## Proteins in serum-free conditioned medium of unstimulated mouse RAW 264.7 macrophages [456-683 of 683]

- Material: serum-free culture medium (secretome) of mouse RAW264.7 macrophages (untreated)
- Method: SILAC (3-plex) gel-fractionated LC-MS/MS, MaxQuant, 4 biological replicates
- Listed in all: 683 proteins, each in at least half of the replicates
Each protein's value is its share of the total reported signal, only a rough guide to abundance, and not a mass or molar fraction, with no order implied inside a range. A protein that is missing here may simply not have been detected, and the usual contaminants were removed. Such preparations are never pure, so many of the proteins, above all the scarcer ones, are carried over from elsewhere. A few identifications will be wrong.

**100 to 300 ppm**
gene	accession	usual location
Aldh16a1	Q571I9	
Anp32b	Q9EST5	nucleus
Anxa5	P48036	
Asah1	Q9WV54	lysosome and secreted
Cdk9	Q99J95	nucleus and cytoplasm
Clu	Q06890	secreted and nucleus
Dbi	P31786	endoplasmic reticulum and Golgi
Dbnl	Q62418	cytoplasm and cytoskeleton
Dpp7	Q9ET22	lysosome and cytoplasmic vesicle
Esd	Q9R0P3	cytoplasm and cytoplasmic vesicle
Fh	P97807	mitochondrion and cytoplasm
Gaa	P70699	lysosome
Glod4	Q9CPV4	mitochondrion
Glrx3	Q9CQM9	cytoplasm and cytosol
Ifi44	Q8BV66	cytoplasm
Jup	Q02257	cell junction and adherens junction
Pafah1b2	Q61206	cytoplasm
Parp1	P11103	chromosome and nucleus
Pcbp2	Q61990	nucleus and cytoplasm
Picalm	Q7M6Y3	cell membrane and membrane
Pls3	Q99K51	cytoplasm
Psmd14	O35593	
Psmd8	Q9CX56	
Rpl13a	P19253	cytoplasm
Rpl31	P62900	cytoplasm
Sec23b	Q9D662	cytoplasmic vesicle and copii-coated vesicle membrane
Sf3b2	Q3UJB0	nucleus
Srsf2	Q62093	nucleus and nucleoplasm
Tuba4a	P68368	cytoplasm and cytoskeleton
Txndc17	Q9CQM5	cytoplasm

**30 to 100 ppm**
symbol	accession	usual location
Abracl	Q4KML4	
Acaa1a/Acaa1b	Q921H8	peroxisome
Acat2	Q8CAY6	cytoplasm and cytosol
Acot7	Q91V12	cytoplasm and cytosol
Actr1a/Actr1b	P61164	cytoplasm and cytoskeleton
Adss1	P28650	cytoplasm and membrane
Akr1b8	P45377	cytoplasm
Alad	P10518	cytoplasm and cytosol
Alcam	Q61490	cell membrane and cell projection
Aldh9a1	Q9JLJ2	cytoplasm and cytosol
Ap2m1	P84091	cell membrane and membrane
App	P12023	cell membrane and membrane
Asns	Q61024	
Atp6v1b2	P62814	apical cell membrane and melanosome
Bax	Q07813	mitochondrion and cytoplasm
Bcas3	Q8CCN5	nucleus and cytoplasm
Cab39	Q06138	cytoplasm
Cad	B2RQC6	cytoplasm and nucleus
Cars1	Q9ER72	cytoplasm
Clta	O08585	cytoplasmic vesicle membrane and membrane
Comp	Q9R0G6	secreted and extracellular space
Cops3	O88543	cytoplasm and nucleus
Cops4	O88544	cytoplasm and nucleus
Coro1b	Q9WUM3	cytoplasm and cytoskeleton
Creg1	O88668	secreted
Cs	Q9CZU6	mitochondrion
Cyfip1	Q7TMB8	cytoplasm and perinuclear region
Dars1	Q922B2	cytoplasm
Dctn2	Q99KJ8	cytoplasm and cytoskeleton
Ddt	O35215	cytoplasm
Dnase2	P56542	lysosome
Dnph1	Q80VJ3	cytoplasm and nucleus
Dpep2	Q8C255	membrane
Dsp	E9Q557	cell junction and desmosome
Eif3a	P23116	cytoplasm and cytoskeleton
Eif3c	Q8R1B4	cytoplasm
Eif3h	Q91WK2	cytoplasm
Erp29	P57759	endoplasmic reticulum and melanosome
Ewsr1	Q61545	nucleus and cytoplasm
Fen1	P39749	nucleus and nucleolus
Fhl3	Q9R059	nucleus and cytoplasm
Fuca1	Q99LJ1	lysosome
Galk1	Q9R0N0	
Galns	Q571E4	lysosome
Gnb2/Gnb1/Gnb4/…	P62880	cytoplasm and perinuclear region
Gnpda1	O88958	cytoplasm
Gps1	Q99LD4	cytoplasm and nucleus
Hk1	P17710	mitochondrion and cytoplasm
Hnrnph1/Hnrnph2	O35737	nucleus and nucleoplasm
Hnrnpl	Q8R081	nucleus and nucleoplasm
Hnrnpm	Q9D0E1	nucleus
Hnrnpu	Q8VEK3	nucleus and chromosome
Hspa9	P38647	mitochondrion and nucleus
Ide	Q9JHR7	cytoplasm and cytosol
Idi1	P58044	peroxisome
Isg15	Q64339	cytoplasm and secreted
Isoc1	Q91V64	
Kars1	Q99MN1	cytoplasm and cytosol
Kpna2	P52293	cytoplasm and nucleus
Ldlr	P35951	cell membrane and membrane
Lrp1	Q91ZX7	cell membrane and membrane
Mad2l1	Q9Z1B5	nucleus and chromosome
Man2b1	O09159	lysosome
Man2b2	O54782	secreted
Mars1	Q68FL6	cytoplasm and cytosol
Mcm2	P97310	nucleus and chromosome
Memo1	Q91VH6	
Mgam	B5THE2	
Mob1a/Mob1b	Q921Y0	
Mpeg1	A1L314	cytoplasmic vesicle membrane and cytoplasmic vesicle
Mri1	Q9CQT1	cytoplasm and nucleus
Myg1	Q9JK81	nucleus and nucleoplasm
Nars1	Q8BP47	cytoplasm
Nasp	Q99MD9	cytoplasm and nucleus
Nme1	P15532	cytoplasm and nucleus
Nolc1	E9Q5C9	nucleus and nucleolus
Nono	Q99K48	nucleus and nucleolus
Nudt5	Q9JKX6	nucleus
Numa1	E9Q7G0	nucleus and nucleoplasm
Ostf1	Q62422	cytoplasm
Paics	Q9DCL9	
Pak2/Pak1/Pak3	Q8CIN4	cytoplasm and nucleus
Pdcd5	P56812	
Pdxk	Q8K183	cytoplasm and cytosol
Pfdn2	O70591	nucleus and cytoplasm
Pltp	P55065	secreted and nucleus
Ppat	Q8CIH9	
Ppic	P30412	cytoplasm
Ppih	Q9D868	nucleus and cytoplasm
Ppp1cb	P62141	cytoplasm and nucleus
Prmt1	Q9JIF0	nucleus and nucleoplasm
Prpf19	Q99KP6	nucleus and nucleoplasm
Psmc4	P54775	cytoplasm and nucleus
Psmd13	Q9WVJ2	
Psmd2	Q8VDM4	
Psmd3	P14685	
Psmd5	Q8BJY1	
Psmd6	Q99JI4	
Psme3	P61290	nucleus and cytoplasm
Qars1	Q8BML9	cytoplasm and cytosol
Rab5c/Rab5a/Rab5b	P35278	cell membrane and early endosome membrane
Rap1b/Rap1a	Q99JI6	cell membrane and cytoplasm
Rcc1	Q8VE37	nucleus and chromosome
Rnpep	Q8VCT3	secreted
Rpl23	P62830	cytoplasm
Rpl28	P41105	cytoplasm
Rpl3	P27659	nucleus and nucleolus
Rps27/Rps27l	Q6ZWU9	cytoplasm and nucleus
Rrm2	P11157	cytoplasm and nucleus
Rsu1	Q01730	
Ruvbl1	P60122	nucleus and nucleoplasm
Sae1	Q9R1T2	nucleus
Scp2	P32020	cytoplasm and peroxisome
Sdcbp	O08992	cell junction and focal adhesion
Septin2	P42208	cytoplasm and cytoskeleton
Septin9	Q80UG5	cytoplasm and cytoskeleton
Serbp1	Q9CY58	cytoplasm and nucleus
Serpinb6	Q60854	cytoplasm
Serpine1	P22777	secreted
Snrnp70	Q62376	nucleus and nucleoplasm
Snrpa1	P57784	nucleus
Snrpg	P62309	cytoplasm and cytosol
Snx2	Q9CWK8	early endosome membrane and cell projection
Snx5	Q9D8U8	endosome and early endosome
Sod2	P09671	mitochondrion
Spink5	Q148R4	
Srsf1	Q6PDM2	cytoplasm and nucleus
Srsf7	Q8BL97	nucleus and cytoplasm
St13	Q99L47	cytoplasm
Sugt1	Q9CX34	cytoplasm and nucleus
Thop1	Q8C1A5	cytoplasm
Tigar	Q8BZA9	cytoplasm and nucleus
Tmpo	Q61033	nucleus and chromosome
Tnc	Q80YX1	secreted and extracellular space
Tsn	Q62348	cytoplasm and nucleus
U2af2	P26369	nucleus
Uba2	Q9Z1F9	cytoplasm and nucleus
Ube2m	P61082	
Usp5	P56399	cytoplasm and stress granule
Vps26a	P40336	cytoplasm and endosome membrane
Vwa5a	Q99KC8	
Wars1	P32921	cytoplasm
Xpo1	Q6P5F9	cytoplasm and nucleus
Ythdf3/Ythdf1/Ythdf2	Q8BYK6	cytoplasm and cytosol

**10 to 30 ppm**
gene	protein id	usual location
Aco1	P28271	cytoplasm and cytosol
Adprh	P54923	
Agfg1	Q8K2K6	nucleus and cytoplasmic vesicle
Aifm1	Q9Z0X1	mitochondrion and cytoplasm
Aimp2	Q8R010	cytoplasm and cytosol
Atxn2l	Q7TQH0	membrane and cytoplasm
Cdc37	Q61081	cytoplasm
Cdc42	P60766	cell membrane and midbody
Copb1	Q9JIF7	cytoplasm and Golgi
Copz1	P61924	cytoplasm and Golgi
D1Pas1/Ddx3x/Ddx3y	P16381	
Ddx21	Q9JIK5	nucleus and nucleolus
Ddx6	P54823	cytoplasm and p-body
Dera	Q91YP3	cytoplasm and cytoplasmic granule
Dhx15	O35286	nucleus and nucleolus
Dnpep	Q9Z2W0	cytoplasm
Enoph1	Q8BGB7	cytoplasm and nucleus
Ero1a	Q8R180	endoplasmic reticulum and Golgi
Farsa	Q8C0C7	cytoplasm
Farsb	Q9WUA2	cytoplasm
Gspt1	Q8R050	
Iars1	Q8BU30	cytoplasm and cytosol
Ifi204	P0DOV2	nucleus and nucleolus
Ifi44l	Q9BDB7	cytoplasm
Itga4	Q00651	membrane
Mapre1	Q61166	cytoplasm and cytoskeleton
Mthfd1	Q922D8	cytoplasm
Myh9	Q8VDD5	cytoplasm and cytoskeleton
Naga	Q9QWR8	lysosome
Naxe	Q8K4Z3	mitochondrion and secreted
Ncf1	Q09014	cytoplasm and cytosol
Niban2	Q8R1F1	cytoplasm and cytosol
Oas3	Q8VI93	cytoplasm and nucleus
Pcdh7	A0A0A6YY83	
Pfdn5	Q9WU28	nucleus
Pgm3	Q9CYR6	
Ppp5c	Q60676	nucleus and cytoplasm
Prkaca	P05132	cytoplasm and cell membrane
Psmc5	P62196	cytoplasm and nucleus
Psmd12	Q9D8W5	
Psmd7	P26516	
QNG1	G3X8U3	
Rbbp7	Q60973	nucleus
Rps24	P62849	cytoplasm and nucleus
S100a11	P50543	cytoplasm and nucleus
Sephs1	Q8BH69	cell membrane and nucleus
Ssb	P32067	nucleus
Tiprl	Q8BH58	cytoplasm
Ugp2	Q91ZJ5	cytoplasm

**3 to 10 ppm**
symbol	accession	usual location
Atp6v1c1	Q9Z1G3	cytoplasmic vesicle and secretory vesicle
Csnk2a1	Q60737	nucleus
Cul4b	A2A432	cytoplasm and nucleus
Psmc3	O88685	cytoplasm and nucleus
RTRAF	Q9CQE8	nucleus and cytoplasm